**Mus musculus Pakap PALM2-AKAP2 fusion protein [O54931] (entries 1 to 166 of 333)**

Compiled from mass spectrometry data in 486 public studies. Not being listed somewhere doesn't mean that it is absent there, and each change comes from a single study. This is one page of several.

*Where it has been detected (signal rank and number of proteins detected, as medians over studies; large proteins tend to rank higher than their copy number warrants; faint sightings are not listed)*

  lung	no. 180 of 5400 (20 studies, middle half 140 to 260)
  Purkinje cells	no. 130 of 2600 (1 study)
  lens fiber cells	no. 140 of 2300 (1 study)
  liver endothelial cells	no. 190 of 4100 (1 study)
  thalamus	no. 290 of 8800 (1 study)
  cardiac endothelial cells	no. 250 of 2100 (1 study)
  glomeruli	no. 590 of 9700 (1 study)
  orthotopic ovarian tumor	no. 180 of 930 (1 study)
  podocytes	no. 460 of 5500 (2 studies, 310 to 610)
  granulosa cells	no. 380 of 3200 (1 study)
  pericytes	no. 480 of 5000 (1 study)
  glomerular endothelial cells	no. 450 of 4000 (1 study)
  cerebral microvessels	no. 340 of 2300 (1 study)
  lens	no. 420 of 3100 (2 studies, 400 to 440)
  visceral adipose tissue	no. 610 of 6300 (2 studies, 290 to 920)
  mast cells	no. 660 of 6600 (1 study)
  brain endothelial cells	no. 570 of 3700 (6 studies, 220 to 1700)
  lung endothelial cells	no. 290 of 900 (1 study)
  B16 cells	no. 760 of 5600 (1 study)
  B16-F10 cells	no. 870 of 7400 (1 study)
  forebrain	no. 930 of 7600 (1 study)
  tenocytes	no. 850 of 6200 (1 study)
  NIH-3T3 cells	no. 740 of 4600 (8 studies, middle half 590 to 1200)
  kidney glomerulus	no. 1000 of 8800 (1 study)
  tibialis anterior muscle	no. 480 of 1900 (1 study)
  lung fibroblasts	no. 950 of 7100 (1 study)
  cortical astrocytes	no. 910 of 6500 (1 study)
  diaphragm	no. 890 of 6100 (1 study)
  subcutaneous adipose tissue	no. 920 of 6200 (2 studies, 720 to 1100)
  muscle stem cells	no. 890 of 5900 (2 studies, 890 to 900)
  bEnd.3 cells	no. 860 of 5300 (2 studies, 780 to 940)
  right atrium	no. 880 of 5500 (2 studies, 860 to 900)
  kidney tubules	no. 930 of 6100 (2 studies, 800 to 1100)
  NCU10K cells	no. 750 of 3600 (1 study)
  cardiac outflow tract	no. 990 of 6200 (1 study)
  lung tumor	no. 930 of 5000 (2 studies, 170 to 1700)
  primary neurons	no. 1300 of 9200 (1 study)
  pulmonary artery smooth muscle cells	no. 640 of 2200 (1 study)
  heart endothelial cells	no. 390 of 820 (1 study)
  left atrium	no. 1000 of 5300 (2 studies, 980 to 1000)
  gonadal adipose tissue	no. 1100 of 6400 (1 study)
  renal proximal tubule cells	no. 670 of 2000 (1 study)
  MC3T3 cells	no. 330 of 480 (1 study)
  right ventricle	no. 1000 of 4900 (3 studies, 950 to 1900)
  left ventricle	no. 1100 of 4800 (5 studies, 860 to 1900)
  MH22a cells	no. 1300 of 6300 (1 study)
  epididymal white adipose tissue	no. 1100 of 4800 (5 studies, 440 to 3800)
  fibroblasts	no. 1300 of 6400 (2 studies, 510 to 2100)
  Y1 cells	no. 940 of 3400 (1 study)
  abscess interface (Mus musculus with Staphylococcus aureus)	no. 760 of 2200 (1 study)
  brown adipose tissue	no. 1100 of 4600 (9 studies, middle half 810 to 1500)
  frontal cortex	no. 1100 of 4200 (1 study)
  cancer-associated fibroblasts	no. 1200 of 5500 (1 study)
  MEF cells	no. 1200 of 5100 (1 study)
  mesangial cells	no. 1000 of 3500 (1 study)
  kidney abscess (Mus musculus with Staphylococcus aureus)	no. 780 of 2100 (1 study)
  calvarial osteoblasts	no. 1200 of 4800 (1 study)
  IMG microglial cells	no. 1500 of 7700 (2 studies, 1200 to 1900)
  glomerulus	no. 1200 of 4200 (5 studies, 840 to 3100)
  skin fibroblasts	no. 1400 of 5400 (1 study)
  embryonic fibroblasts	no. 1300 of 5300 (22 studies, middle half 810 to 1800)
  C2C12 cells	no. 1600 of 7200 (1 study)
  heart	no. 1200 of 3800 (30 studies, middle half 860 to 1300)
  TtT/GF cells	no. 830 of 2000 (1 study)
  ventral tegmental area	no. 1100 of 3200 (1 study)
  stomach	no. 1700 of 7700 (3 studies, 1600 to 2000)
  adipose tissue	no. 1600 of 6500 (1 study)
  heart left ventricle	no. 920 of 2200 (5 studies, 590 to 1500)
  large intestine	no. 1700 of 7300 (1 study)
  alveolar type 2 cells	no. 1200 of 3700 (1 study)
  gonadal white adipocytes	no. 1800 of 7600 (1 study)
  LLC cells	no. 1500 of 5500 (1 study)
  midbrain	no. 1500 of 5100 (1 study)
  primary myoblasts	no. 1500 of 5000 (2 studies, 1400 to 1500)
  kidney medullary cells	no. 1300 of 4200 (1 study)
  embryo head	no. 1800 of 7400 (1 study)
  hypothalamus	no. 1600 of 6000 (7 studies, 540 to 3400)
  ovary	no. 1800 of 6900 (2 studies, 1600 to 1900)
  aorta	no. 1300 of 4000 (4 studies, 390 to 2400)
  cardiomyocytes	no. 1600 of 5800 (2 studies, 210 to 3100)
  kidney cortex	no. 900 of 1700 (2 studies, 810 to 1000)
  lung neutrophils	no. 1400 of 3800 (1 study)
  heart infarct border zone	no. 1200 of 2900 (1 study)
  hepatoma cells	no. 2100 of 8600 (1 study)
  cortico-hippocampal neurons	no. 1400 of 3800 (1 study)
  striatum	no. 1700 of 5400 (6 studies, 1000 to 2900)
  hippocampus	no. 1500 of 4300 (39 studies, middle half 1300 to 2000)
  spleen	no. 2100 of 7800 (8 studies, middle half 1400 to 2900)
  cerebellum	no. 1500 of 3600 (9 studies, middle half 1100 to 2100)
  E0771 cells	no. 1900 of 6000 (1 study)
  kidney	no. 1800 of 5200 (20 studies, middle half 1400 to 2500)
  subcutaneous white adipose tissue	no. 1900 of 6100 (3 studies, 1200 to 2100)
  kidney (Mus musculus with Mouse kidney parvovirus)	no. 1100 of 2100 (1 study)
  thymus	no. 2300 of 7900 (2 studies, 1900 to 2600)
  cortical thymic epithelial cells	no. 1400 of 2900 (1 study)
  submandibular gland	no. 1600 of 3900 (1 study)
  GT1-7 cells	no. 1600 of 3700 (1 study)
  hippocampal neurons	no. 2200 of 7300 (2 studies, 2200 to 2300)
  cerebral cortex	no. 1800 of 5000 (13 studies, middle half 1500 to 2100)
  C2C12 myoblasts	no. 1100 of 1700 (1 study)
  cecal submucosal edema	no. 1200 of 2100 (1 study)
  brain	no. 2000 of 5600 (35 studies, middle half 1600 to 2300)
  CGR8 cells	no. 2100 of 6000 (1 study)
  sciatic nerve	no. 1700 of 3900 (2 studies, 1700 to 1800)
  C2C12 myotubes	no. 1700 of 3600 (3 studies, 1400 to 2000)
  hepatocytes	no. 2300 of 6600 (3 studies, 2000 to 3400)
  corpus callosum	no. 2000 of 5100 (2 studies, 1800 to 2200)
  aortic arch	no. 1200 of 1900 (2 studies, 1100 to 1400)
  intestine	no. 2500 of 7800 (2 studies, 1600 to 3300)
  dentate gyrus	no. 1800 of 3800 (2 studies, 1500 to 2100)
  sublingual gland	no. 1800 of 3900 (1 study)
  tendon	no. 1800 of 3600 (1 study)
  cultured hippocampal neurons	no. 2000 of 4400 (1 study)
  N9 microglia	no. 2400 of 6300 (1 study)
  small intestine	no. 2200 of 5200 (1 study)
  liver-recruited macrophages	no. 2000 of 4600 (1 study)
  brainstem	no. 2100 of 5000 (2 studies, 2100 to 2200)
  prefrontal cortex	no. 2300 of 5600 (4 studies, 1500 to 2500)
  astrocytes	no. 2500 of 6800 (2 studies, 1300 to 3700)
  muscle	no. 1800 of 3500 (1 study)
  cortical neurons	no. 2300 of 5500 (6 studies, 1400 to 3600)
  skeletal muscle	no. 2000 of 4200 (6 studies, 1600 to 3400)
  colon	no. 2500 of 6100 (6 studies, 1600 to 3500)
  somites	no. 2800 of 7500 (1 study)
  pancreatic cancer cells	no. 2800 of 7100 (1 study)
  activated B cells	no. 2900 of 7800 (2 studies, 1400 to 4500)
  mammary tumor cells	no. 1700 of 2700 (1 study)
  iKras PDAC cells	no. 2400 of 5100 (1 study)
  spinal cord	no. 2000 of 3500 (3 studies, 1800 to 2200)
  mini-oocytes	no. 2600 of 6000 (1 study)
  nucleus pulposus	no. 2200 of 4300 (1 study)
  aortic root	no. 1700 of 2400 (1 study)
  soleus muscle	no. 2300 of 4800 (5 studies, 880 to 2800)
  pancreas	no. 2900 of 7400 (2 studies, 1800 to 4100)
  gastric epithelial cells	no. 2300 of 4400 (1 study)
  muscle-tendon junction	no. 2000 of 3400 (1 study)
  posterior presomitic mesoderm	no. 2900 of 7400 (1 study)
  distal colon	no. 2700 of 6000 (1 study)
  pancreatic epithelial cells	no. 2600 of 5400 (1 study)
  anterior presomitic mesoderm	no. 3100 of 7500 (1 study)
  CLU177 cells	no. 2300 of 4100 (1 study)
  gastrocnemius muscle	no. 2000 of 3000 (4 studies, 590 to 2900)
  spinal cord neural stem cells	no. 2600 of 5400 (1 study)
  cecum	no. 2400 of 4200 (1 study)
  cortical GFP-negative cells	no. 2300 of 3900 (2 studies, 2200 to 2400)
  olfactory bulb	no. 2200 of 3600 (1 study)
  dentate gyrus granule cell layer	no. 2300 of 3700 (1 study)
  thoracic aorta	no. 3400 of 7900 (1 study)
  colon epithelial cells	no. 3100 of 6800 (3 studies, 2400 to 4100)
  pluripotent stem cells	no. 3200 of 7000 (1 study)
  neuroblastoma tumor	no. 3500 of 8200 (2 studies, 2700 to 4300)
  head	no. 2900 of 5800 (1 study)
  liver	no. 3000 of 6000 (37 studies, middle half 2300 to 3500)
  proximal colon	no. 3000 of 5900 (1 study)
  embryonic stem cells	no. 2800 of 5300 (20 studies, middle half 2500 to 3100)
  Pfa1 cells	no. 2500 of 4100 (1 study)
  cortex	no. 2500 of 4200 (3 studies, 1700 to 3300)
  primary hepatocytes	no. 2800 of 4900 (2 studies, 2500 to 3200)
  spleen B cells	no. 3100 of 5900 (2 studies, 3100 to 3200)
  gastruloids	no. 3000 of 5500 (1 study)
  lung adenocarcinoma cells	no. 3100 of 5500 (1 study)
  Hepa 1-6 cells	no. 3700 of 7800 (1 study)
  quadriceps muscle	no. 2700 of 4200 (2 studies, 2100 to 3400)
  intestinal crypts	no. 2700 of 4100 (1 study)
  B cells	no. 3300 of 6000 (1 study)
  mIMCD-3 cells	no. 3100 of 5100 (2 studies)